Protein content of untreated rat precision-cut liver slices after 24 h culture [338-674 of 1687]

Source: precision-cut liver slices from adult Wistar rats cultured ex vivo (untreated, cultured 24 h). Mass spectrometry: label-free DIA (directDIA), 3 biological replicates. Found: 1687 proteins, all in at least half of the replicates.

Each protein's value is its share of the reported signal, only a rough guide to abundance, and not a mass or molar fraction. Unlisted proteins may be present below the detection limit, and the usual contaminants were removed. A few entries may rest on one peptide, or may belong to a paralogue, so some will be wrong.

338. Rpl22 Large ribosomal subunit protein eL22: 0.056%
339. Cpt2 Carnitine O-palmitoyltransferase 2, mitochondrial: 0.056%
340. Acsf2 Medium-chain acyl-CoA ligase ACSF2, mitochondrial: 0.056%
341. Ywhaz 14-3-3 protein zeta/delta: 0.056%
342. P02761 Major urinary protein: 0.056%
343. Ywhag 14-3-3 protein gamma: 0.056%
344. Slc25a1 Tricarboxylate transport protein, mitochondrial: 0.056%
345. Tuba1c Tubulin alpha-1C chain: 0.055%
346. Tmco1 Calcium load-activated calcium channel: 0.055%
347. Apoe Apolipoprotein E: 0.055%
348. Decr2 Peroxisomal 2,4-dienoyl-CoA reductase [(3E)-enoyl-CoA-producing]: 0.054%
349. Tars1 Threonine--tRNA ligase 1, cytoplasmic: 0.054%
350. Mthfd1 C-1-tetrahydrofolate synthase, cytoplasmic: 0.054%
351. Akr1d1 Aldo-keto reductase family 1 member D1: 0.053%
352. Slc25a18 Mitochondrial glutamate carrier 2: 0.053%
353. Nadk2 NAD kinase 2, mitochondrial: 0.053%
354. Rps7 Small ribosomal subunit protein eS7: 0.053%
355. Serpina1 Alpha-1-antiproteinase: 0.053%
356. Hdlbp Vigilin: 0.053%
357. Rps6 Small ribosomal subunit protein eS6: 0.053%
358. Cyp2c23 Cytochrome P450 2C23: 0.053%
359. Rps24 Small ribosomal subunit protein eS24: 0.053%
360. Lonp1 Lon protease homolog, mitochondrial: 0.053%
361. Serpina3n Serine protease inhibitor A3N: 0.053%
362. Actg1 Actin, cytoplasmic 2: 0.052%
363. Cyp4a14 Cytochrome P450 4A14: 0.052%
364. Cyp2c70 Cytochrome P450 2C70: 0.052%
365. Dad1 Dolichyl-diphosphooligosaccharide--protein glycosyltransferase subunit DAD1: 0.052%
366. Ak3 GTP:AMP phosphotransferase AK3, mitochondrial: 0.052%
367. Pcca Propionyl-CoA carboxylase alpha chain, mitochondrial: 0.052%
368. Hacl1 2-hydroxyacyl-CoA lyase 1: 0.051%
369. Rplp0 Large ribosomal subunit protein uL10: 0.051%
370. Mccc2 Methylcrotonoyl-CoA carboxylase beta chain, mitochondrial: 0.051%
371. Sult1a1 Sulfotransferase 1A1: 0.051%
372. Tecr Very-long-chain enoyl-CoA reductase: 0.051%
373. Retsat All-trans-retinol 13,14-reductase: 0.051%
374. Aadac Arylacetamide deacetylase: 0.05%
375. Cpt1a Carnitine O-palmitoyltransferase 1, liver isoform: 0.05%
376. Aass Alpha-aminoadipic semialdehyde synthase, mitochondrial: 0.05%
377. Mccc1 Methylcrotonoyl-CoA carboxylase subunit alpha, mitochondrial: 0.05%
378. Acss3 Acyl-CoA synthetase short-chain family member 3, mitochondrial: 0.05%
379. Cp Ceruloplasmin: 0.05%
380. Psmb1 Proteasome subunit beta type-1: 0.049%
381. Agxt Alanine--glyoxylate aminotransferase: 0.049%
382. Idh2 Isocitrate dehydrogenase [NADP], mitochondrial: 0.049%
383. Mpst 3-mercaptopyruvate sulfurtransferase: 0.049%
384. Atp5pd ATP synthase peripheral stalk subunit d, mitochondrial: 0.049%
385. Sar1b Small COPII coat GTPase SAR1B: 0.049%
386. Sec61a1 Protein transport protein Sec61 subunit alpha isoform 1: 0.048%
387. Rpl7 Large ribosomal subunit protein uL30: 0.048%
388. Alb Albumin: 0.048%
389. Cyp2e1 Cytochrome P450 2E1: 0.048%
390. Ugt2b UDP-glucuronosyltransferase 2B2: 0.048%
391. Eef1d Elongation factor 1-delta: 0.048%
392. Wdr1 WD repeat-containing protein 1: 0.048%
393. Scp2 Sterol carrier protein 2: 0.048%
394. Cs Citrate synthase, mitochondrial: 0.048%
395. Pef1 Peflin: 0.047%
396. Reep6 Receptor expression-enhancing protein 6: 0.047%
397. Sult2a1 Sulfotransferase 2A1: 0.047%
398. Rpl3 Large ribosomal subunit protein uL3: 0.047%
399. Pls3 Plastin-3: 0.047%
400. Acsm5 Acyl-coenzyme A synthetase ACSM5, mitochondrial: 0.047%
401. Fahd1 Oxaloacetate tautomerase FAHD1, mitochondrial: 0.047%
402. Kmo Kynurenine 3-monooxygenase: 0.047%
403. Prdx3 Thioredoxin-dependent peroxide reductase, mitochondrial: 0.046%
404. Samm50 Sorting and assembly machinery component 50 homolog: 0.046%
405. Atp1a1 Sodium/potassium-transporting ATPase subunit alpha-1: 0.046%
406. Hp Haptoglobin: 0.046%
407. Pnp Purine nucleoside phosphorylase: 0.046%
408. Akr7a2 Aflatoxin B1 aldehyde reductase member 2: 0.045%
409. Ces1f Liver carboxylesterase 1F: 0.045%
410. Txn Thioredoxin: 0.045%
411. Taldo1 Transaldolase: 0.045%
412. Rps13 Small ribosomal subunit protein uS15: 0.045%
413. Cct2 T-complex protein 1 subunit beta: 0.045%
414. Rab1A Ras-related protein Rab-1A: 0.045%
415. Atp5mg ATP synthase F(0) complex subunit g, mitochondrial: 0.045%
416. Ube2n Ubiquitin-conjugating enzyme E2 N: 0.045%
417. Ssr1 Translocon-associated protein subunit alpha: 0.044%
418. Hint1 Adenosine 5'-monophosphoramidase HINT1: 0.044%
419. Arf4 ADP-ribosylation factor 4: 0.044%
420. Dcxr L-xylulose reductase: 0.044%
421. Hyou1 Hypoxia up-regulated protein 1: 0.043%
422. Rpl10 Large ribosomal subunit protein uL16: 0.043%
423. Phyh Phytanoyl-CoA dioxygenase, peroxisomal: 0.043%
424. P56571 ES1 protein homolog, mitochondrial: 0.043%
425. Tcp1 T-complex protein 1 subunit alpha: 0.043%
426. Rps10 Small ribosomal subunit protein eS10: 0.043%
427. Cfl1 Cofilin-1: 0.042%
428. Bckdhb 2-oxoisovalerate dehydrogenase subunit beta, mitochondrial: 0.042%
429. Psmb2 Proteasome subunit beta type-2: 0.041%
430. Got1 Aspartate aminotransferase, cytoplasmic: 0.041%
431. A1m Alpha-1-macroglobulin: 0.041%
432. Cox5b Cytochrome c oxidase subunit 5B, mitochondrial: 0.041%
433. Cct5 T-complex protein 1 subunit epsilon: 0.041%
434. P16391 RT1 class I histocompatibility antigen, AA alpha chain: 0.04%
435. Pon1 Serum paraoxonase/arylesterase 1: 0.04%
436. Sccpdh Saccharopine dehydrogenase-like oxidoreductase: 0.04%
437. Bhmt2 S-methylmethionine--homocysteine S-methyltransferase BHMT2: 0.04%
438. Ndufv2 NADH dehydrogenase [ubiquinone] flavoprotein 2, mitochondrial: 0.04%
439. Glyat Glycine N-acyltransferase: 0.04%
440. Keg1 Glycine N-acyltransferase-like protein Keg1: 0.04%
441. Fabp7 Fatty acid-binding protein, brain: 0.04%
442. Gnb2 Guanine nucleotide-binding protein G(I)/G(S)/G(T) subunit beta-2: 0.039%
443. Faah Fatty-acid amide hydrolase 1: 0.039%
444. Prdx2 Peroxiredoxin-2: 0.039%
445. Rpl30 Large ribosomal subunit protein eL30: 0.039%
446. Acad9 Complex I assembly factor ACAD9, mitochondrial: 0.039%
447. Gsto1 Glutathione S-transferase omega-1: 0.039%
448. Asgr1 Asialoglycoprotein receptor 1: 0.039%
449. Rps8 Small ribosomal subunit protein eS8: 0.039%
450. Msra Mitochondrial peptide methionine sulfoxide reductase: 0.039%
451. Gss Glutathione synthetase: 0.038%
452. Rpl9 Large ribosomal subunit protein uL6: 0.038%
453. Cyp2c7 Cytochrome P450 2C7: 0.038%
454. Pon2 Serum paraoxonase/arylesterase 2: 0.038%
455. Apmap Adipocyte plasma membrane-associated protein: 0.038%
456. Pbld Phenazine biosynthesis-like domain-containing protein: 0.038%
457. Rpl19 Large ribosomal subunit protein eL19: 0.038%
458. Hao2 2-Hydroxyacid oxidase 2: 0.038%
459. Dhrs4 Dehydrogenase/reductase SDR family member 4: 0.038%
460. Sec14l2 SEC14-like protein 2: 0.038%
461. Agmat Guanidino acid hydrolase, mitochondrial: 0.037%
462. Anxa5 Annexin A5: 0.037%
463. Ran GTP-binding nuclear protein Ran: 0.037%
464. Rpl27 Large ribosomal subunit protein eL27: 0.037%
465. Sacm1l Phosphatidylinositol-3-phosphatase SAC1: 0.036%
466. Iah1 Isoamyl acetate-hydrolyzing esterase 1 homolog: 0.036%
467. Me1 NADP-dependent malic enzyme: 0.036%
468. Rpl31 Large ribosomal subunit protein eL31: 0.036%
469. Cyp27a1 Sterol 26-hydroxylase, mitochondrial: 0.036%
470. Akr7a3 Aldo-keto reductase family 7 member A3: 0.036%
471. Vat1 Synaptic vesicle membrane protein VAT-1 homolog: 0.036%
472. Hagh Hydroxyacylglutathione hydrolase, mitochondrial: 0.036%
473. Psmb8 Proteasome subunit beta type-8: 0.036%
474. Gpt Alanine aminotransferase 1: 0.035%
475. Ndufa9 NADH dehydrogenase [ubiquinone] 1 alpha subcomplex subunit 9, mitochondrial: 0.035%
476. Ugt1a5 UDP-glucuronosyltransferase 1A5: 0.035%
477. Rps5 Small ribosomal subunit protein uS7: 0.035%
478. Rpl4 Large ribosomal subunit protein uL4: 0.035%
479. Rpl13a Large ribosomal subunit protein uL13: 0.035%
480. Immt MICOS complex subunit Mic60: 0.035%
481. Nampt Nicotinamide phosphoribosyltransferase: 0.035%
482. Erp29 Endoplasmic reticulum resident protein 29: 0.035%
483. Rps12 Small ribosomal subunit protein eS12: 0.035%
484. Ttpa Alpha-tocopherol transfer protein: 0.035%
485. Lgals9 Galectin-9: 0.035%
486. Uggt1 UDP-glucose:glycoprotein glucosyltransferase 1: 0.035%
487. Lrrc59 Leucine-rich repeat-containing protein 59: 0.035%
488. Sec11a Signal peptidase complex catalytic subunit SEC11A: 0.035%
489. Sigmar1 Sigma non-opioid intracellular receptor 1: 0.035%
490. Pdia5 Protein disulfide-isomerase A5: 0.034%
491. Ndufs2 NADH dehydrogenase [ubiquinone] iron-sulfur protein 2, mitochondrial: 0.034%
492. Ddah1 N(G),N(G)-dimethylarginine dimethylaminohydrolase 1: 0.034%
493. Ncl Nucleolin: 0.034%
494. Coq8a Atypical kinase COQ8A, mitochondrial: 0.034%
495. Fabp5 Fatty acid-binding protein 5: 0.034%
496. Rps26 Small ribosomal subunit protein eS26: 0.034%
497. Ebp 3-beta-hydroxysteroid-Delta(8),Delta(7)-isomerase: 0.034%
498. Prodh2 Hydroxyproline dehydrogenase: 0.034%
499. Mlec Malectin: 0.034%
500. Rpl10a Large ribosomal subunit protein uL1: 0.034%
501. Rab11b Ras-related protein Rab-11B: 0.034%
502. Nos2 Nitric oxide synthase, inducible: 0.034%
503. Slc38a4 Sodium-coupled neutral amino acid transporter 4: 0.033%
504. Erlin2 Erlin-2: 0.033%
505. Ppp2cb/Ppp2ca Serine/threonine-protein phosphatase 2A catalytic subunit beta isoform: 0.033%
506. Acly ATP-citrate synthase: 0.033%
507. Rps3a Small ribosomal subunit protein eS1: 0.033%
508. Rps28 Small ribosomal subunit protein eS28: 0.033%
509. Uqcrq Cytochrome b-c1 complex subunit 8: 0.033%
510. Coq6 Ubiquinone biosynthesis monooxygenase COQ6, mitochondrial: 0.033%
511. Stoml2 Stomatin-like protein 2, mitochondrial: 0.033%
512. Rab2a Ras-related protein Rab-2A: 0.033%
513. Gsr Glutathione reductase: 0.033%
514. Myh10 Myosin-10: 0.033%
515. Actr3 Actin-related protein 3: 0.032%
516. Adhfe1 Hydroxyacid-oxoacid transhydrogenase, mitochondrial: 0.032%
517. Aspg 60 kDa lysophospholipase: 0.032%
518. Psma6 Proteasome subunit alpha type-6: 0.032%
519. Hnrnpu Heterogeneous nuclear ribonucleoprotein U: 0.032%
520. Kynu Kynureninase: 0.032%
521. Nat8 N-acetyltransferase 8: 0.032%
522. Sigirr Single Ig IL-1-related receptor: 0.032%
523. Vwa5a von Willebrand factor A domain-containing protein 5A: 0.031%
524. Pabpc1 Polyadenylate-binding protein 1: 0.031%
525. Uba1 Ubiquitin-like modifier-activating enzyme 1: 0.031%
526. Ap2a2 AP-2 complex subunit alpha-2: 0.031%
527. Rpl26 Large ribosomal subunit protein uL24: 0.031%
528. Cpox Oxygen-dependent coproporphyrinogen-III oxidase, mitochondrial: 0.031%
529. Xdh Xanthine dehydrogenase/oxidase: 0.031%
530. Pafah1b1 Platelet-activating factor acetylhydrolase IB subunit alpha: 0.031%
531. Psmb9 Proteasome subunit beta type-9: 0.031%
532. Cyp4f4 Cytochrome P450 4F4: 0.031%
533. Msn Moesin: 0.031%
534. Mlycd Malonyl-CoA decarboxylase, mitochondrial: 0.031%
535. Adh5 Alcohol dehydrogenase class-3: 0.031%
536. Lrpprc Leucine-rich PPR motif-containing protein, mitochondrial: 0.03%
537. Cox5a Cytochrome c oxidase subunit 5A, mitochondrial: 0.03%
538. Ywhae 14-3-3 protein epsilon: 0.03%
539. Atp5mk ATP synthase F(0) complex subunit k, mitochondrial: 0.03%
540. Ugt2b37 UDP-glucuronosyltransferase 2B37: 0.03%
541. Slco1a4 Solute carrier organic anion transporter family member 1A4: 0.03%
542. Atp2a2 Sarcoplasmic/endoplasmic reticulum calcium ATPase 2: 0.03%
543. Acot1 Acyl-coenzyme A thioesterase 1: 0.03%
544. Tmem33 Transmembrane protein 33: 0.03%
545. Eif4a3 Eukaryotic initiation factor 4A-III: 0.03%
546. Copb2 Coatomer subunit beta': 0.03%
547. Rpl23 Large ribosomal subunit protein uL14: 0.03%
548. Atl3 Atlastin-3: 0.029%
549. Gk Glycerol kinase: 0.029%
550. Cpne7/Cpne9 Copine-7: 0.029%
551. Agmo Alkylglycerol monooxygenase: 0.029%
552. Nudt21 Cleavage and polyadenylation specificity factor subunit 5: 0.029%
553. Atp5f1e ATP synthase F(1) complex subunit epsilon, mitochondrial: 0.029%
554. Sult1b1 Sulfotransferase 1B1: 0.029%
555. Hnrnpf Heterogeneous nuclear ribonucleoprotein F: 0.029%
556. Anxa3 Annexin A3: 0.029%
557. Rps25 Small ribosomal subunit protein eS25: 0.029%
558. Dstn Destrin: 0.029%
559. Acp1 Low molecular weight phosphotyrosine protein phosphatase: 0.029%
560. Rpl5 Large ribosomal subunit protein uL18: 0.029%
561. Cyb5b Cytochrome b5 type B: 0.028%
562. Rpl18a Large ribosomal subunit protein eL20: 0.028%
563. Hnrnpc Heterogeneous nuclear ribonucleoprotein C: 0.028%
564. Cbs Cystathionine beta-synthase: 0.028%
565. Abcc2 ATP-binding cassette sub-family C member 2: 0.028%
566. Abcd3 ATP-binding cassette sub-family D member 3: 0.028%
567. Ube2d3 Ubiquitin-conjugating enzyme E2 D3: 0.028%
568. Rab5a Ras-related protein Rab-5A: 0.028%
569. Myl6 Myosin light polypeptide 6: 0.028%
570. Nono Non-POU domain-containing octamer-binding protein: 0.028%
571. Ftl1/Ripor2 Ferritin light chain 1: 0.028%
572. Cmpk1 UMP-CMP kinase: 0.028%
573. Hnrnph2 Heterogeneous nuclear ribonucleoprotein H2: 0.028%
574. Parp1 Poly [ADP-ribose] polymerase 1: 0.027%
575. Cand1 Cullin-associated NEDD8-dissociated protein 1: 0.027%
576. Alad Delta-aminolevulinic acid dehydratase: 0.027%
577. Gars1 Glycine--tRNA ligase: 0.027%
578. Rpl7a Large ribosomal subunit protein eL8: 0.027%
579. Atp5mpl ATP synthase subunit ATP5MPL, mitochondrial: 0.027%
580. Upb1 Beta-ureidopropionase: 0.027%
581. Ces1c Carboxylesterase 1C: 0.027%
582. Psma5 Proteasome subunit alpha type-5: 0.027%
583. Pfn1 Profilin-1: 0.026%
584. Ubr4 E3 ubiquitin-protein ligase UBR4: 0.026%
585. Plec Plectin: 0.026%
586. Rpl34 Large ribosomal subunit protein eL34: 0.026%
587. Akr1b7 Aldo-keto reductase family 1 member B7: 0.026%
588. Pxmp2 Peroxisomal membrane protein 2: 0.026%
589. Copb1 Coatomer subunit beta: 0.026%
590. Lbp Lipopolysaccharide-binding protein: 0.026%
591. Capza2 F-actin-capping protein subunit alpha-2: 0.026%
592. Fkbp1a Peptidyl-prolyl cis-trans isomerase FKBP1A: 0.026%
593. Ostc Oligosaccharyltransferase complex subunit OSTC: 0.026%
594. Plg Plasminogen: 0.026%
595. Rps27l Small ribosomal subunit protein eS27-like: 0.026%
596. Ehd1 EH domain-containing protein 1: 0.026%
597. Tmed5 Transmembrane emp24 domain-containing protein 5: 0.025%
598. Rplp1 Large ribosomal subunit protein P1: 0.025%
599. Lmna Prelamin-A/C: 0.025%
600. Mtarc2 Mitochondrial amidoxime reducing component 2: 0.025%
601. Aars1 Alanine--tRNA ligase, cytoplasmic: 0.025%
602. Hsph1 Heat shock protein 105 kDa: 0.025%
603. Pck1 Phosphoenolpyruvate carboxykinase, cytosolic [GTP]: 0.025%
604. Hnrnpa3 Heterogeneous nuclear ribonucleoprotein A3: 0.025%
605. Sptan1 Spectrin alpha chain, non-erythrocytic 1: 0.025%
606. Psmb4 Proteasome subunit beta type-4: 0.025%
607. Coq9 Ubiquinone biosynthesis protein COQ9, mitochondrial: 0.025%
608. Bsg Basigin: 0.024%
609. D2hgdh D-2-hydroxyglutarate dehydrogenase, mitochondrial: 0.024%
610. Q5U2Q3 Ester hydrolase C11orf54 homolog: 0.024%
611. Gdi1 Rab GDP dissociation inhibitor alpha: 0.024%
612. Rab7a Ras-related protein Rab-7a: 0.024%
613. Rac1 Ras-related C3 botulinum toxin substrate 1: 0.024%
614. Rpl35a Large ribosomal subunit protein eL33: 0.024%
615. Pgam1 Phosphoglycerate mutase 1: 0.024%
616. Mvd Diphosphomevalonate decarboxylase: 0.024%
617. Rps11 Small ribosomal subunit protein uS17: 0.024%
618. Acaca Acetyl-CoA carboxylase 1: 0.024%
619. Acsm2 Acyl-coenzyme A synthetase ACSM2, mitochondrial: 0.024%
620. Nup85 Nuclear pore complex protein Nup85: 0.024%
621. Rps20 Small ribosomal subunit protein uS10: 0.024%
622. Pcyt2 Ethanolamine-phosphate cytidylyltransferase: 0.024%
623. Crmp1 Dihydropyrimidinase-related protein 1: 0.024%
624. Txnrd1 Thioredoxin reductase 1, cytoplasmic: 0.023%
625. Blvra Biliverdin reductase A: 0.023%
626. Mpc1 Mitochondrial pyruvate carrier 1: 0.023%
627. Galm Galactose mutarotase: 0.023%
628. Gne Bifunctional UDP-N-acetylglucosamine 2-epimerase/N-acetylmannosamine kinase: 0.023%
629. Abcb11 Bile salt export pump: 0.023%
630. Psmb10 Proteasome subunit beta type-10: 0.023%
631. Cyp51a1 Lanosterol 14-alpha demethylase: 0.023%
632. Acta2 Actin, aortic smooth muscle: 0.023%
633. Cndp2 Cytosolic non-specific dipeptidase: 0.023%
634. Krtcap2 Dolichyl-diphosphooligosaccharide--protein glycosyltransferase subunit KCP2: 0.023%
635. H1-4 Histone H1.4: 0.022%
636. Ddc Aromatic-L-amino-acid decarboxylase: 0.022%
637. Ca2 Carbonic anhydrase 2: 0.022%
638. Tmed9 Transmembrane emp24 domain-containing protein 9: 0.022%
639. Sts Steryl-sulfatase: 0.022%
640. C9 Complement component C9: 0.022%
641. Pafah1b3 Platelet-activating factor acetylhydrolase IB subunit alpha1: 0.022%
642. Fmo1 Flavin-containing monooxygenase 1: 0.022%
643. Cyp3a18 Cytochrome P450 3A18: 0.022%
644. Psma1 Proteasome subunit alpha type-1: 0.022%
645. Ephx2 Bifunctional epoxide hydrolase 2: 0.022%
646. Tubb2b Tubulin beta-2B chain: 0.021%
647. Atad3a ATPase family AAA domain-containing protein 3A: 0.021%
648. Hnrnpd Heterogeneous nuclear ribonucleoprotein D0: 0.021%
649. Aco1 Cytoplasmic aconitate hydratase: 0.021%
650. Arsb Arylsulfatase B: 0.021%
651. Mvp Major vault protein: 0.021%
652. Cap1 Adenylyl cyclase-associated protein 1: 0.021%
653. Tmem14c Transmembrane protein 14C: 0.021%
654. Tubb2a Tubulin beta-2A chain: 0.021%
655. Gpi Glucose-6-phosphate isomerase: 0.021%
656. Macroh2a1 Core histone macro-H2A.1: 0.021%
657. Psmc4 26S proteasome regulatory subunit 6B: 0.021%
658. Pdxk Pyridoxal kinase: 0.021%
659. Hspa4 Heat shock 70 kDa protein 4: 0.021%
660. Gclm Glutamate--cysteine ligase regulatory subunit: 0.021%
661. Eif2s1 Eukaryotic translation initiation factor 2 subunit 1: 0.021%
662. Glo1 Lactoylglutathione lyase: 0.021%
663. Mpc2 Mitochondrial pyruvate carrier 2: 0.021%
664. Acat2 Acetyl-CoA acetyltransferase, cytosolic: 0.021%
665. Acy1a Aminoacylase-1A: 0.021%
666. Psma3 Proteasome subunit alpha type-3: 0.02%
667. Rpl17 Large ribosomal subunit protein uL22: 0.02%
668. Hnrnpm Heterogeneous nuclear ribonucleoprotein M: 0.02%
669. Fth1 Ferritin heavy chain: 0.02%
670. Cyp2c13 Cytochrome P450 2C13, male-specific: 0.02%
671. Rbp1 Retinol-binding protein 1: 0.02%
672. Rab18 Ras-related protein Rab-18: 0.02%
673. Psma2 Proteasome subunit alpha type-2: 0.02%
674. Rpl28 Large ribosomal subunit protein eL28: 0.02%